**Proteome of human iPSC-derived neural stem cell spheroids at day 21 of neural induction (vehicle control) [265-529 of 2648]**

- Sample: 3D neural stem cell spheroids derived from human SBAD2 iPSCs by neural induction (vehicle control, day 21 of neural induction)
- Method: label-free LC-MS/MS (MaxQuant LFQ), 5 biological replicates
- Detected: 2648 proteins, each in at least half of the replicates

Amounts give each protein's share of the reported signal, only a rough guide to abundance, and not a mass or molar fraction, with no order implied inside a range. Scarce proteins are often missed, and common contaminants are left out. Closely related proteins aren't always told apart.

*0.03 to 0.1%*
- AARS1 (Alanine--tRNA ligase, cytoplasmic)
- ACIN1 (Apoptotic chromatin condensation inducer in the nucleus)
- ACLY (ATP-citrate synthase)
- ACO2 (Aconitate hydratase, mitochondrial)
- ACP1 (Low molecular weight phosphotyrosine protein phosphatase)
- ACTR1A (Alpha-centractin)
- ACTR3 (Actin-related protein 3)
- AKR1A1 (Aldo-keto reductase family 1 member A1)
- ALDH2 (Aldehyde dehydrogenase, mitochondrial)
- ALDH7A1 (Alpha-aminoadipic semialdehyde dehydrogenase)
- ANP32B (Acidic leucine-rich nuclear phosphoprotein 32 family member B)
- ANXA5 (Annexin A5)
- ANXA6 (Annexin A6)
- AP2B1 (AP-2 complex subunit beta)
- API5 (Apoptosis inhibitor 5)
- APMAP (Adipocyte plasma membrane-associated protein)
- ARCN1 (Coatomer subunit delta)
- ARF1/ARF3 (ADP-ribosylation factor 1)
- ARHGDIA (Rho GDP-dissociation inhibitor 1)
- ATIC (Bifunctional purine biosynthesis protein ATIC)
- ATP1A1 (Sodium/potassium-transporting ATPase subunit alpha-1)
- ATP2A2 (Sarcoplasmic/endoplasmic reticulum calcium ATPase 2)
- ATP5PB (ATP synthase peripheral stalk subunit b, mitochondrial)
- ATP5PO (ATP synthase peripheral stalk subunit OSCP, mitochondrial)
- ATXN10 (Ataxin-10)
- BCLAF1 (Bcl-2-associated transcription factor 1)
- BSG (Basigin)
- BUB3 (Mitotic checkpoint protein BUB3)
- CACYBP (Calcyclin-binding protein)
- CAPRIN1 (Caprin-1)
- CAPZA1 (F-actin-capping protein subunit alpha-1)
- CBX3 (Chromobox protein homolog 3)
- CCAR2 (Cell cycle and apoptosis regulator protein 2)
- CDC37 (Hsp90 co-chaperone Cdc37)
- CLIC4 (Chloride intracellular channel protein 4)
- CNDP2 (Cytosolic non-specific dipeptidase)
- CNN3 (Calponin-3)
- COPA (Coatomer subunit alpha)
- CORO1C (Coronin-1C)
- COTL1 (Coactosin-like protein)
- CPSF6 (Cleavage and polyadenylation specificity factor subunit 6)
- CTNNA1 (Catenin alpha-1)
- CTNNB1 (Catenin beta-1)
- CTSD (Cathepsin D)
- DCTN1 (Dynactin subunit 1)
- DDAH2 (Putative hydrolase DDAH2)
- DDB1 (DNA damage-binding protein 1)
- DDX3X (ATP-dependent RNA helicase DDX3X)
- DDX6 (Probable ATP-dependent RNA helicase DDX6)
- DEK (Protein DEK)
- DHX15 (ATP-dependent RNA helicase DHX15)
- DPYSL4 (Dihydropyrimidinase-related protein 4)
- DYNLL2 (Dynein light chain 2, cytoplasmic)
- ECHS1 (Enoyl-CoA hydratase, mitochondrial)
- EFTUD2 (116 kDa U5 small nuclear ribonucleoprotein component)
- EIF1AX (Eukaryotic translation initiation factor 1A, X-chromosomal)
- EIF2S3/EIF2S3B (Eukaryotic translation initiation factor 2 subunit 3)
- EIF3A (Eukaryotic translation initiation factor 3 subunit A)
- EIF3C/EIF3CL (Eukaryotic translation initiation factor 3 subunit C)
- EIF4A3 (Eukaryotic initiation factor 4A-III)
- EIF4B (Eukaryotic translation initiation factor 4B)
- EIF4G1 (Eukaryotic translation initiation factor 4 gamma 1)
- ENAH (Protein enabled homolog)
- ERLIN2 (Erlin-2)
- FABP5 (Fatty acid-binding protein 5)
- FDPS (Farnesyl pyrophosphate synthase)
- FKBP10 (Peptidyl-prolyl cis-trans isomerase FKBP10)
- FKBP3 (Peptidyl-prolyl cis-trans isomerase FKBP3)
- FKBP4 (Peptidyl-prolyl cis-trans isomerase FKBP4)
- FLNB (Filamin-B)
- GART (Trifunctional purine biosynthetic protein adenosine-3)
- GDI1 (Rab GDP dissociation inhibitor alpha)
- GLG1 (Golgi apparatus protein 1)
- GLO1 (Lactoylglutathione lyase)
- GLOD4 (Glyoxalase domain-containing protein 4)
- GLUD1/GLUD2 (Glutamate dehydrogenase 1, mitochondrial)
- GMPS (GMP synthase [glutamine-hydrolyzing])
- GOT2 (Aspartate aminotransferase, mitochondrial)
- GPI (Glucose-6-phosphate isomerase)
- H1-10 (Histone H1.10)
- H1-5 (Histone H1.5)
- H2AZ2/H2AZ1 (Histone H2A.V)
- HADHA (Trifunctional enzyme subunit alpha, mitochondrial)
- HCFC1 (Host cell factor 1)
- HDAC2 (Histone deacetylase 2)
- HDGF (Hepatoma-derived growth factor)
- HINT1 (Adenosine 5'-monophosphoramidase HINT1)
- HMGA1 (High mobility group protein HMG-I/HMG-Y)
- HMGB3 (High mobility group protein B3)
- HMGCS1 (Hydroxymethylglutaryl-CoA synthase, cytoplasmic)
- HNRNPDL (Heterogeneous nuclear ribonucleoprotein D-like)
- HNRNPUL1 (Heterogeneous nuclear ribonucleoprotein U-like protein 1)
- HNRNPUL2 (Heterogeneous nuclear ribonucleoprotein U-like protein 2)
- HSD17B10 (3-hydroxyacyl-CoA dehydrogenase type-2)
- HSD17B4 (Peroxisomal multifunctional enzyme type 2)
- HSPH1 (Heat shock protein 105 kDa)
- HUWE1 (E3 ubiquitin-protein ligase HUWE1)
- IGF2BP2 (Insulin-like growth factor 2 mRNA-binding protein 2)
- IMMT (MICOS complex subunit MIC60)
- INA (Alpha-internexin)
- INS/INS-IGF2 (Insulin)
- IPO9 (Importin-9)
- JPT1 (Jupiter microtubule associated homolog 1)
- JPT2 (Jupiter microtubule associated homolog 2)
- KIF5B (Kinesin-1 heavy chain)
- LARS1 (Leucine--tRNA ligase, cytoplasmic)
- LASP1 (LIM and SH3 domain protein 1)
- LIN28A (Protein lin-28 homolog A)
- LMNB2 (Lamin-B2)
- LRPPRC (Leucine-rich PPR motif-containing protein, mitochondrial)
- LUC7L2 (Putative RNA-binding protein Luc7-like 2)
- MACROH2A2 (Core histone macro-H2A.2)
- MAP4 (Microtubule-associated protein 4)
- MAT2A (S-adenosylmethionine synthase isoform type-2)
- MCM2 (DNA replication licensing factor MCM2)
- MCM5 (DNA replication licensing factor MCM5)
- MDK (Midkine)
- MIF (Macrophage migration inhibitory factor)
- MSH2 (DNA mismatch repair protein Msh2)
- MSH6 (DNA mismatch repair protein Msh6)
- MSI1 (RNA-binding protein Musashi homolog 1)
- NAP1L4 (Nucleosome assembly protein 1-like 4)
- NPC2 (NPC intracellular cholesterol transporter 2)
- NPEPPS (Puromycin-sensitive aminopeptidase)
- NSFL1C (NSFL1 cofactor p47)
- NUCKS1 (Nuclear ubiquitous casein and cyclin-dependent kinase substrate 1)
- NUDC (Nuclear migration protein nudC)
- NUDT21 (Cleavage and polyadenylation specificity factor subunit 5)
- NUP93 (Nuclear pore complex protein Nup93)
- OLA1 (Obg-like ATPase 1)
- OTUB1 (Ubiquitin thioesterase OTUB1)
- PAFAH1B1 (Platelet-activating factor acetylhydrolase IB subunit beta)
- PAFAH1B3 (Platelet-activating factor acetylhydrolase IB subunit alpha1)
- PAK2 (Serine/threonine-protein kinase PAK 2)
- PDCD6IP (Programmed cell death 6-interacting protein)
- PFAS (Phosphoribosylformylglycinamidine synthase)
- PFKM (ATP-dependent 6-phosphofructokinase, muscle type)
- PFN2 (Profilin-2)
- PGRMC1 (Membrane-associated progesterone receptor component 1)
- PHPT1 (14 kDa phosphohistidine phosphatase)
- PNN (Pinin)
- PPA1 (Inorganic pyrophosphatase)
- PPIB (Peptidyl-prolyl cis-trans isomerase B)
- PPP1CA (Serine/threonine-protein phosphatase PP1-alpha catalytic subunit)
- PRDX3 (Thioredoxin-dependent peroxide reductase, mitochondrial)
- PRMT1 (Protein arginine N-methyltransferase 1)
- PRPF19 (Pre-mRNA-processing factor 19)
- PRPS1 (Ribose-phosphate pyrophosphokinase 1)
- PSIP1 (PC4 and SFRS1-interacting protein)
- PSMA1 (Proteasome subunit alpha type-1)
- PSMA4 (Proteasome subunit alpha type-4)
- PSMA5 (Proteasome subunit alpha type-5)
- PSMA6 (Proteasome subunit alpha type-6)
- PSMA7 (Proteasome subunit alpha type-7)
- PSMB5 (Proteasome subunit beta type-5)
- PSMB6 (Proteasome subunit beta type-6)
- PSMB7 (Proteasome subunit beta type-7)
- PSMC1 (26S proteasome regulatory subunit 4)
- PSMC2 (26S proteasome regulatory subunit 7)
- PSMC3 (26S proteasome regulatory subunit 6A)
- PSMC4 (26S proteasome regulatory subunit 6B)
- PSMC5 (26S proteasome regulatory subunit 8)
- PSMC6 (26S proteasome regulatory subunit 10B)
- PSMD1 (26S proteasome non-ATPase regulatory subunit 1)
- PSMD11 (26S proteasome non-ATPase regulatory subunit 11)
- PSMD6 (26S proteasome non-ATPase regulatory subunit 6)
- PSPC1 (Paraspeckle component 1)
- PTBP2 (Polypyrimidine tract-binding protein 2)
- PTGES3 (Prostaglandin E synthase 3)
- PTMA (Prothymosin alpha)
- PUF60 (Poly(U)-binding-splicing factor PUF60)
- RAB11B/RAB11A (Ras-related protein Rab-11B)
- RAC1/RAC2 (Ras-related C3 botulinum toxin substrate 1)
- RALY (RNA-binding protein Raly)
- RANGAP1 (Ran GTPase-activating protein 1)
- RARS1 (Arginine--tRNA ligase, cytoplasmic)
- RBBP5 (Retinoblastoma-binding protein 5)
- RBM4 (RNA-binding protein 4)
- RCN1 (Reticulocalbin-1)
- RDX (Radixin)
- RHOA (Transforming protein RhoA)
- RPA1 (Replication protein A 70 kDa DNA-binding subunit)
- RPL11 (Large ribosomal subunit protein uL5)
- RPL12 (Large ribosomal subunit protein uL11)
- RPL13 (Large ribosomal subunit protein eL13)
- RPL15 (Large ribosomal subunit protein eL15)
- RPL22 (Large ribosomal subunit protein eL22)
- RPL23 (Large ribosomal subunit protein uL14)
- RPL23A (Large ribosomal subunit protein uL23)
- RPL30 (Large ribosomal subunit protein eL30)
- RPL31 (Large ribosomal subunit protein eL31)
- RPL32 (Large ribosomal subunit protein eL32)
- RPL7 (Large ribosomal subunit protein uL30)
- RPL7A (Large ribosomal subunit protein eL8)
- RPL8 (Large ribosomal subunit protein uL2)
- RPN1 (Dolichyl-diphosphooligosaccharide--protein glycosyltransferase subunit 1)
- RPS11 (Small ribosomal subunit protein uS17)
- RPS16 (Small ribosomal subunit protein uS9)
- RPS17 (Small ribosomal subunit protein eS17)
- RPS19 (Small ribosomal subunit protein eS19)
- RPS21 (Small ribosomal subunit protein eS21)
- RPS27 (Small ribosomal subunit protein eS27)
- RPS27A/UBB/UBC (Ubiquitin-ribosomal protein eS31 fusion protein)
- RPS5 (Small ribosomal subunit protein uS7)
- RPS6 (Small ribosomal subunit protein eS6)
- RPS9 (Small ribosomal subunit protein uS4)
- RTCB (RNA-splicing ligase RtcB homolog)
- RTN4 (Reticulon-4)
- RUVBL1 (RuvB-like 1)
- SAE1 (SUMO-activating enzyme subunit 1)
- SAFB (Scaffold attachment factor B1)
- SALL2 (Sal-like protein 2)
- SARNP (SAP domain-containing ribonucleoprotein)
- SEPTIN11 (Septin-11)
- SEPTIN9 (Septin-9)
- SERBP1 (SERPINE1 mRNA-binding protein 1)
- SF3A1 (Splicing factor 3A subunit 1)
- SFXN1 (Sideroflexin-1)
- SHMT2 (Serine hydroxymethyltransferase, mitochondrial)
- SLC25A3 (Solute carrier family 25 member 3)
- SLC25A5 (ADP/ATP translocase 2)
- SMARCC2 (SWI/SNF complex subunit SMARCC2)
- SMC1A (Structural maintenance of chromosomes protein 1A)
- SMC3 (Structural maintenance of chromosomes protein 3)
- SND1 (Staphylococcal nuclease domain-containing protein 1)
- SNRNP70 (U1 small nuclear ribonucleoprotein 70 kDa)
- SNRPD3 (Small nuclear ribonucleoprotein Sm D3)
- SNRPN/SNRPB (Small nuclear ribonucleoprotein-associated protein N)
- SNU13 (NHP2-like protein 1)
- SRI (Sorcin)
- SRP14 (Signal recognition particle 14 kDa protein)
- SRP9 (Signal recognition particle 9 kDa protein)
- SRRM2 (Serine/arginine repetitive matrix protein 2)
- SRRT (Serrate RNA effector molecule homolog)
- SRSF2 (Serine/arginine-rich splicing factor 2)
- SRSF6 (Serine/arginine-rich splicing factor 6)
- SRSF7 (Serine/arginine-rich splicing factor 7)
- SRSF9 (Serine/arginine-rich splicing factor 9)
- SSBP1 (Single-stranded DNA-binding protein, mitochondrial)
- SSRP1 (FACT complex subunit SSRP1)
- STOML2 (Stomatin-like protein 2, mitochondrial)
- STRAP (Serine-threonine kinase receptor-associated protein)
- SUB1 (Activated RNA polymerase II transcriptional coactivator p15)
- SUPT16H (FACT complex subunit SPT16)
- SYNE2 (Nesprin-2)
- TALDO1 (Transaldolase)
- TARDBP (TAR DNA-binding protein 43)
- TARS1 (Threonine--tRNA ligase 1, cytoplasmic)
- TCERG1 (Transcription elongation regulator 1)
- THRAP3 (Thyroid hormone receptor-associated protein 3)
- TMPO (Lamina-associated polypeptide 2, isoform alpha)
- TP53BP1 (TP53-binding protein 1)
- TPM3 (Tropomyosin alpha-3 chain)
- TPR (Nucleoprotein TPR)
- TPT1 (Translationally-controlled tumor protein)
- TXNDC5 (Thioredoxin domain-containing protein 5)
- UBA2 (SUMO-activating enzyme subunit 2)
- UBE2N (Ubiquitin-conjugating enzyme E2 N)
- UGGT1 (UDP-glucose:glycoprotein glucosyltransferase 1)
- UQCRC1 (Cytochrome b-c1 complex subunit 1, mitochondrial)
- USP5 (Ubiquitin carboxyl-terminal hydrolase 5)
- VCL (Vinculin)
- VDAC2 (Non-selective voltage-gated ion channel VDAC2)
- XPO1 (Exportin-1)
- ZFR (Zinc finger RNA-binding protein)